**VIT_03s0038g03680 (Ubiquitin domain-containing protein DSK2b) in Vitis vinifera**

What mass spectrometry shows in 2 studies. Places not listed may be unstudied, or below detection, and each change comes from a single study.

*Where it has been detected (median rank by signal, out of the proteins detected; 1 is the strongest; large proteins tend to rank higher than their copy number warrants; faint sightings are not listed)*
  leaf petiole (Vitis vinifera with Grapevine red blotch virus) [no. 880 of 4000 (1 study)]
  leaf petiole [no. 940 of 3900 (1 study)]

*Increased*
  veraison vs pre-veraison, in berry mesocarp of Niagara Rosada grapevine: 3.1× (n=3)
  post-veraison vs pre-veraison, in berry mesocarp of Niagara Rosada grapevine: 4.2× (n=3)